**Aldehyde dehydrogenase family 16 member A1 (ALDH16A1) in Homo sapiens (entries 1 to 284 of 852)**

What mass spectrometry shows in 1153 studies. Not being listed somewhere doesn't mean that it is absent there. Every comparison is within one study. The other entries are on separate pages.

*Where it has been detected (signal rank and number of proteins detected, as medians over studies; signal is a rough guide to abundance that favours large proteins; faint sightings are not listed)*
intervertebral disc: no. 79 of 1400 (1 study)
intervertebral disc (Homo sapiens with Mycobacterium tuberculosis): no. 140 of 1400 (1 study)
blood: no. 150 of 950 (3 studies, 120 to 280)
jejunal mucosa: no. 410 of 6400 (1 study)
jejunal enteroids: no. 500 of 6700 (1 study)
jejunal enterocytes: no. 530 of 6200 (1 study)
Flp-In 293 cells: no. 600 of 7700 (1 study)
intestine: no. 420 of 2600 (1 study)
red blood cells: no. 200 of 550 (7 studies, 140 to 330)
RCC4 cells: no. 730 of 6300 (1 study)
SCaBER cells: no. 700 of 5400 (1 study)
choroid plexus organoids: no. 780 of 6300 (1 study)
cerebral thrombus: no. 230 of 530 (1 study)
reticulocytes: no. 340 of 1200 (1 study)
SET-2 cells: no. 770 of 5900 (1 study)
kidney tubules: no. 720 of 5000 (1 study)
MAST109 cells: no. 970 of 8700 (1 study)
Mast97 cells: no. 990 of 8700 (1 study)
EOL-1 cells: no. 810 of 5900 (1 study)
cultured adipocytes: no. 840 of 6000 (1 study)
RMG-1 cells: no. 560 of 2500 (1 study)
embryoid bodies: no. 950 of 7200 (1 study)
liver sinusoidal endothelial cells: no. 940 of 6800 (1 study)
CD34+ hematopoietic stem/progenitor cells: no. 980 of 7000 (1 study)
pancreatic neuroendocrine neoplasm: no. 990 of 7000 (1 study)
KCNR cells: no. 1100 of 8700 (1 study)
hESC-derived organoids: no. 1100 of 7200 (1 study)
tumor: no. 1000 of 6200 (1 study)
H9 embryonic stem cells: no. 860 of 4600 (1 study)
lymphoma cell lines: no. 1200 of 9100 (1 study)
92-1 cells: no. 700 of 2900 (1 study)
skin mast cells: no. 700 of 2900 (1 study)
platelets: no. 750 of 3300 (6 studies, 350 to 940)
HMy2.C1R cells: no. 1100 of 7700 (1 study)
SCC13 cells: no. 880 of 4400 (1 study)
memory T cells: no. 990 of 5500 (1 study)
AML blasts: no. 1000 of 5800 (2 studies, 850 to 1200)
LS180 cells: no. 1400 of 11000 (1 study)
adipose tissue mast cells: no. 730 of 3000 (1 study)
HEK293 Flp-In cells: no. 1200 of 8400 (1 study)
iPSC-derived macrophages: no. 910 of 4500 (4 studies, 520 to 1200)
naive T cells: no. 1000 of 5400 (1 study)
microglia: no. 1200 of 7200 (1 study)
VL-17A cells: no. 1100 of 6100 (1 study)
JeKo-1 cells: no. 1000 of 5500 (1 study)
H292 cells: no. 580 of 1700 (1 study)
RT-112 cells: no. 710 of 2600 (2 studies, 690 to 730)
tear fluid: no. 740 of 2700 (6 studies, 490 to 1100)
macrophages: no. 860 of 3600 (2 studies, 730 to 990)
prostate tumor orthograft (Homo sapiens with Mus musculus): no. 790 of 3000 (1 study)
U1 cells (Homo sapiens with Human immunodeficiency virus 1): no. 1200 of 6400 (1 study)
MOLM-13 cells: no. 1000 of 4800 (4 studies, 420 to 1400)
chronic lymphocytic leukemia cells: no. 920 of 3800 (3 studies, 550 to 1200)
B cells: no. 990 of 4400 (2 studies, 930 to 1100)
Kasumi-1 cells: no. 1000 of 4500 (3 studies, 670 to 1200)
UPMM2 cells: no. 830 of 3000 (1 study)
NCI-H292 cells: no. 690 of 2000 (1 study)
THP-1 cells (Homo sapiens with Semliki Forest virus): no. 1100 of 4900 (1 study)
ocular surface: no. 620 of 1600 (1 study)
MV4-11 cells: no. 1300 of 6300 (6 studies, 640 to 1900)
Hep3B2.1-7 cells: no. 1300 of 6600 (1 study)
MD55A3 cells: no. 1400 of 7700 (1 study)
A549 cells (Homo sapiens with Influenza B virus): no. 1200 of 5300 (1 study)
neutrophils: no. 880 of 3100 (4 studies, 520 to 1300)
intermediate monocytes: no. 1000 of 4100 (1 study)
low-density neutrophils: no. 910 of 3200 (1 study)
OPM-2 cells: no. 1400 of 8100 (1 study)
A549-hACE2 cells (Homo sapiens with Severe acute respiratory syndrome coronavirus 2): no. 1300 of 6700 (1 study)
enteroids: no. 1300 of 6300 (1 study)
iPSC-derived microglia: no. 1100 of 4800 (4 studies, 820 to 1200)
MFM223 and MDA-MB-231 cells: no. 1400 of 6900 (1 study)
AMO-1 cells: no. 1200 of 5300 (1 study)
RS4;11 cells: no. 1300 of 5800 (1 study)
Mono-Mac-6 cells: no. 1300 of 6000 (1 study)
peripheral blood mononuclear cells: no. 1300 of 5900 (5 studies, 790 to 1400)
small airway: no. 850 of 2600 (1 study)
U937 cells: no. 1200 of 5400 (6 studies, 1000 to 1800)
KURAMOCHI cells: no. 1200 of 5100 (1 study)
naive B cells: no. 950 of 3300 (2 studies, 930 to 980)
mobilized peripheral blood CD34+ cells: no. 1500 of 8300 (1 study)
UT-7 cells: no. 1300 of 5900 (1 study)
A549-hACE2 cells: no. 1400 of 6700 (1 study)
OECM-1 cells: no. 1400 of 6700 (1 study)
bile: no. 750 of 2000 (2 studies, 590 to 910)
pancreatic duct-like organoids: no. 1200 of 5200 (2 studies, 1000 to 1400)
UPMM3 cells: no. 960 of 3200 (1 study)
AML cells: no. 1300 of 5800 (4 studies, 960 to 3300)
ovarian clear cell carcinoma cells: no. 1300 of 6100 (1 study)
cervical squamous cell carcinoma cells: no. 1400 of 6300 (1 study)
synovial membrane: no. 1400 of 7000 (1 study)
DAOY cells: no. 1300 of 5900 (2 studies, 540 to 2100)
ovarian tumor: no. 1500 of 7300 (3 studies, 1400 to 1800)
peripheral blood AML blasts: no. 1300 of 5500 (1 study)
blood neutrophils: no. 1000 of 3500 (10 studies, middle half 860 to 1200)
epidermis of skin equivalent: no. 1000 of 3700 (1 study)
drain fluid: no. 660 of 1500 (1 study)
lung tumor: no. 1200 of 4700 (5 studies, 840 to 1700)
exocrine pancreas: no. 1300 of 5800 (2 studies)
mature monocyte-derived dendritic cells (Homo sapiens with human herpesvirus 2): no. 1100 of 3800 (1 study)
regulatory T cells: no. 960 of 3100 (1 study)
thyroid: no. 760 of 1900 (1 study)
monocyte-derived mature dendritic cells (Homo sapiens with Human alphaherpesvirus 2): no. 1100 of 3900 (1 study)
thoracic aorta: no. 1400 of 6800 (1 study)
monocytes (Homo sapiens with Zika virus): no. 940 of 2800 (1 study)
melanoma: no. 1500 of 7300 (3 studies, 1400 to 1900)
blood platelets: no. 890 of 2600 (4 studies, 630 to 1500)
MUTZ-3 cells: no. 1200 of 4200 (1 study)
honeycomb cyst airway: no. 1100 of 3500 (1 study)
AsPC-1 cells: no. 1300 of 5300 (2 studies, 940 to 1700)
bronchoalveolar lavage fluid: no. 1200 of 4600 (1 study)
subcutaneous adipose tissue: no. 1100 of 3900 (3 studies, 820 to 1700)
conventional CD4+ T cells: no. 990 of 3000 (1 study)
peripheral blood leukemia cells: no. 1400 of 5600 (3 studies, 1300 to 1600)
SU-DIPGXIII cells: no. 940 of 2600 (1 study)
esophagus: no. 1200 of 4600 (4 studies, 620 to 1500)
SIG-M5 cells: no. 1400 of 5800 (1 study)
OCI-AML2 cells: no. 1300 of 5200 (2 studies, 1300 to 1400)
SD-1 cells: no. 1400 of 5700 (1 study)
skin dermal-epidermal junction: no. 560 of 920 (1 study)
monocyte-derived mature dendritic cells (Homo sapiens with Human alphaherpesvirus 1): no. 1200 of 3900 (1 study)
HEL cells: no. 1400 of 5500 (1 study)
stem cell-derived cerebral organoids: no. 1400 of 5600 (1 study)
monocyte-derived mature dendritic cells: no. 1200 of 3900 (1 study)
CD3+ T cells: no. 1000 of 3100 (1 study)
MDA-MB-468 cells: no. 1400 of 5600 (5 studies, 940 to 2200)
RPMI-8226 cells: no. 1500 of 6200 (2 studies, 1200 to 1700)
NCM460 cells: no. 690 of 1300 (1 study)
THP-1 cells: no. 1300 of 4600 (18 studies, middle half 1000 to 1600)
CD4+ T cells: no. 1400 of 5300 (2 studies, 1200 to 1500)
gingival crevicular fluid (Homo sapiens with microbial community): no. 930 of 2500 (1 study)
TEX cells: no. 1600 of 6800 (1 study)
articular chondrocytes: no. 1600 of 7200 (1 study)
SW1463 cells: no. 1800 of 8600 (1 study)
thrombus: no. 800 of 1800 (2 studies, 390 to 1200)
pancreatic stellate cells: no. 1200 of 4200 (1 study)
UPMD2 cells: no. 1100 of 3200 (1 study)
nasal epithelium ALI culture: no. 1300 of 4300 (1 study)
leukemic stem/progenitor cells: no. 1700 of 7800 (1 study)
nasal epithelium ALI culture (Homo sapiens with Severe acute respiratory syndrome coronavirus 2): no. 1300 of 4300 (1 study)
PSN1 cells: no. 1800 of 8900 (1 study)
monocytes: no. 1000 of 2900 (4 studies, 860 to 1200)
gingival fibroblasts (Homo sapiens with Human alphaherpesvirus 1): no. 1400 of 5200 (1 study)
MM6 cells: no. 1500 of 5900 (1 study)
bronchial epithelial cells: no. 1400 of 5500 (1 study)
organotypic epidermis: no. 1600 of 6700 (1 study)
medulloblastoma tumor: no. 1800 of 8300 (1 study)
PL-21 cells: no. 1500 of 5700 (1 study)
SNU-C5 cells (Homo sapiens with Escherichia coli): no. 1900 of 9100 (1 study)
CHME3 cells: no. 1200 of 3800 (1 study)
CD34+ bone marrow cells: no. 1300 of 4100 (1 study)
THP-1 macrophages: no. 1400 of 4800 (8 studies, middle half 1200 to 1600)
aortic valve: no. 1200 of 3800 (1 study)
Huh7 cells (Homo sapiens with Severe acute respiratory syndrome coronavirus 2): no. 1700 of 7600 (1 study)
KMS-34 cells: no. 1400 of 4700 (1 study)
colorectal cancer organoids: no. 1600 of 6300 (2 studies, 1500 to 1700)
BJ-5ta cells: no. 1600 of 6400 (1 study)
LPS141 cells: no. 1600 of 6600 (1 study)
bone marrow plasma cells: no. 1400 of 4900 (2 studies, 900 to 1900)
bone marrow reticulocytes: no. 840 of 1700 (1 study)
CA1 region of hippocampus: no. 1500 of 5300 (1 study)
telencephalic organoids: no. 1500 of 5900 (1 study)
medulloblastoma: no. 1800 of 7700 (2 studies, 1700 to 1800)
colon organoids: no. 1500 of 5400 (2 studies, 1100 to 1900)
HCCLM3 cells: no. 1500 of 5800 (1 study)
tear fluid and conjunctival cells: no. 670 of 1100 (1 study)
cultured cancer cells: no. 1800 of 8300 (1 study)
breast tumor: no. 1300 of 4100 (7 studies, 770 to 1800)
Burkitt lymphoma tumor: no. 1400 of 4900 (1 study)
lentoid bodies: no. 1900 of 8700 (1 study)
mature monocyte-derived dendritic cells: no. 1300 of 3800 (1 study)
HT-29 cells: no. 1700 of 7100 (6 studies, 1400 to 4200)
KG-1a cells: no. 1600 of 6000 (1 study)
SKM-1 cells: no. 1600 of 6000 (1 study)
U251 cells: no. 1500 of 5400 (3 studies, 1400 to 2100)
OCI-AML5 cells: no. 1600 of 5900 (1 study)
skin-derived mast cells: no. 1300 of 4100 (1 study)
glomeruli: no. 1200 of 3400 (2 studies, 510 to 1900)
H4 cells: no. 1500 of 5100 (1 study)
LM2 cells: no. 1800 of 7400 (1 study)
NB4 cells: no. 1400 of 4900 (2 studies, 1400 to 1500)
bronchial epithelial cells (Homo sapiens with Severe acute respiratory syndrome-related coronavirus): no. 1500 of 5400 (1 study)
SCC61 cells: no. 1200 of 3300 (1 study)
AC16 cells (Homo sapiens with Severe acute respiratory syndrome coronavirus 2): no. 1400 of 4400 (1 study)
THP-1 cells (Homo sapiens with Mycobacterium marinum): no. 1100 of 3100 (1 study)
LOUCY cells: no. 1300 of 3600 (1 study)
iPSC-derived cardiomyocytes: no. 1600 of 6100 (6 studies, 910 to 4000)
brain microvascular endothelial cells: no. 1400 of 4900 (5 studies, 1100 to 3000)
hepatocytes: no. 1200 of 3500 (7 studies, 960 to 1700)
ML-2 cells: no. 1600 of 5800 (1 study)
alveoli: no. 780 of 1400 (1 study)
Ishikawa cells: no. 1500 of 5400 (2 studies)
intestinal epithelial cell monolayers: no. 1500 of 5500 (1 study)
iPSC-derived neuronal cells: no. 1800 of 7600 (1 study)
bronchial epithelial cells (Homo sapiens with Severe acute respiratory syndrome coronavirus 2): no. 1500 of 5400 (1 study)
patient-derived tumoroids: no. 1700 of 6600 (1 study)
H226 cells: no. 1200 of 3100 (1 study)
foreskin fibroblasts: no. 1500 of 4900 (2 studies, 1300 to 1600)
mature monocyte-derived dendritic cells (Homo sapiens with human herpesvirus 1): no. 1300 of 3800 (1 study)
pancreas: no. 1300 of 3600 (6 studies, 890 to 2100)
SNU-C5 cells: no. 1900 of 8000 (1 study)
RPTEC/TERT1 cells: no. 1300 of 4000 (1 study)
HEK293A cells: no. 1400 of 4400 (1 study)
fibroblasts (Homo sapiens with human cytomegalovirus): no. 1700 of 6600 (1 study)
carotid artery: no. 990 of 2200 (1 study)
LS174T cells: no. 1500 of 4700 (2 studies, 1300 to 1600)
colorectal adenoma: no. 1500 of 5200 (2 studies, 800 to 2300)
pleura: no. 1600 of 5500 (1 study)
thyroid gland: no. 1400 of 4100 (2 studies, 1200 to 1500)
MIA PaCa-2 cells: no. 1600 of 5600 (10 studies, middle half 1400 to 2000)
bone marrow leukemic blasts: no. 1000 of 2200 (1 study)
CD4+CCR6+ T cells: no. 1500 of 5000 (1 study)
skin tumor: no. 1700 of 6500 (1 study)
stem cell-derived cardiomyocyte aggregates: no. 1400 of 4000 (1 study)
lymphoblastoid cells: no. 1300 of 3600 (2 studies, 950 to 1600)
ileum: no. 1300 of 3500 (1 study)
monocyte-derived macrophages: no. 1300 of 3900 (10 studies, middle half 1100 to 1500)
adrenal gland: no. 1700 of 6300 (3 studies, 1700 to 2100)
giant cell tumor of bone cells: no. 1800 of 7000 (1 study)
anterior lens capsule: no. 1600 of 5500 (1 study)
A375 cells: no. 1700 of 5900 (14 studies, middle half 1400 to 2000)
EBC-1 cells: no. 1800 of 7100 (1 study)
MelJuSo cells: no. 1600 of 5000 (2 studies, 1300 to 1800)
ME-1 cells: no. 1700 of 5800 (1 study)
neural stem cell spheroids: no. 1100 of 2600 (1 study)
kidney cortex: no. 1200 of 3100 (3 studies, 500 to 1700)
primary hepatocytes: no. 1500 of 4900 (3 studies, 1100 to 1800)
spleen: no. 1300 of 3200 (1 study)
NIH:OVCAR-3 cells: no. 1600 of 4900 (1 study)
Caco-2 cells: no. 1600 of 5200 (5 studies, 1300 to 2500)
dermal lymphatic endothelial cells: no. 1500 of 4600 (1 study)
neural stem cells: no. 2000 of 8400 (2 studies, 1400 to 2700)
COR-L24 cells: no. 2100 of 8500 (1 study)
skull bone marrow: no. 1500 of 4300 (1 study)
A549 cells: no. 1800 of 6300 (25 studies, middle half 1500 to 2300)
skeletal muscle myotubes: no. 1300 of 3400 (2 studies, 760 to 1900)
endothelial colony forming cells: no. 2000 of 8300 (1 study)
urinary bladder: no. 1500 of 4600 (1 study)
293T cells (Homo sapiens with Severe acute respiratory syndrome coronavirus 2): no. 2000 of 7600 (1 study)
craniopharyngioma: no. 1600 of 5300 (1 study)
pancreatic ductal adenocarcinoma cells: no. 850 of 1400 (1 study)
epidermis: no. 1100 of 2400 (2 studies, 800 to 1400)
dermis: no. 1100 of 2500 (2 studies, 500 to 1800)
perirhinal cortex: no. 1600 of 4900 (1 study)
circulating osteoprogenitor cells: no. 1200 of 2900 (1 study)
neural progenitor cells: no. 1900 of 7300 (3 studies, 1800 to 2100)
hTERT RPE-1 cells: no. 1900 of 7100 (3 studies, 1800 to 2100)
LS1034 cells: no. 2000 of 7900 (1 study)
stratum corneum: no. 1400 of 3500 (1 study)
placenta barrier model: no. 1900 of 7000 (1 study)
KBM-7 cells: no. 2000 of 7500 (1 study)
induced pluripotent stem cells: no. 2000 of 7300 (17 studies, middle half 1500 to 2300)
SW1990 cells: no. 1900 of 7000 (1 study)
GSC456 glioblastoma stem cells: no. 1900 of 7000 (1 study)
HepAD38 cells: no. 1500 of 4400 (1 study)
Merkel cell carcinoma xenograft tumor (Homo sapiens with Mus musculus): no. 2400 of 11000 (1 study)
Huh7 cells: no. 2000 of 7400 (9 studies, middle half 1700 to 2400)
Ewing sarcoma xenograft tumors (Homo sapiens with Mus musculus): no. 1700 of 5600 (1 study)
induced regulatory T cells: no. 1400 of 3500 (1 study)
tonsil: no. 1600 of 5000 (1 study)
LX-2 cells: no. 2000 of 7300 (2 studies, 1700 to 2200)
HaCaT cells: no. 1700 of 5300 (6 studies, 1100 to 3500)
iPSC-derived podocytes: no. 1400 of 3400 (1 study)
H460 cells: no. 1900 of 6500 (1 study)
cartilage chondrocytes: no. 1300 of 3100 (1 study)
A673 cells: no. 1800 of 5900 (2 studies, 830 to 2800)
duodenum: no. 910 of 1500 (1 study)
2-cell embryo: no. 1800 of 6100 (1 study)
T cells: no. 1500 of 3900 (6 studies, 470 to 2200)
HL-60 cells: no. 1800 of 5500 (4 studies, 1300 to 2900)
TIG-3 cells: no. 1900 of 6700 (1 study)
renal proximal tubular epithelial cells: no. 2000 of 7500 (1 study)
HepG2 cells: no. 1800 of 6000 (20 studies, middle half 1600 to 2300)
BT-20 cells: no. 1800 of 6000 (2 studies, 1000 to 2600)
SK-MEL-28 cells: no. 2500 of 11000 (1 study)
OCI-AML3 cells: no. 1700 of 5200 (2 studies, 1600 to 1800)
OE33 cells: no. 1600 of 4600 (2 studies, 1200 to 2100)
MM.1S cells: no. 1800 of 5600 (8 studies, middle half 1400 to 2000)
A549 cells (Homo sapiens with Simian adenovirus Y25 with Severe acute respiratory syndrome coronavirus 2): no. 1900 of 6400 (1 study)
OVSAHO cells: no. 1700 of 5000 (1 study)
skin fibroblasts: no. 1600 of 4300 (8 studies, middle half 1300 to 2300)
Ewing sarcoma cells: no. 2000 of 7300 (1 study)
SNU-423 cells: no. 1900 of 6600 (1 study)
liver: no. 1700 of 4700 (19 studies, middle half 1300 to 1900)
WM239A cells: no. 2000 of 7200 (1 study)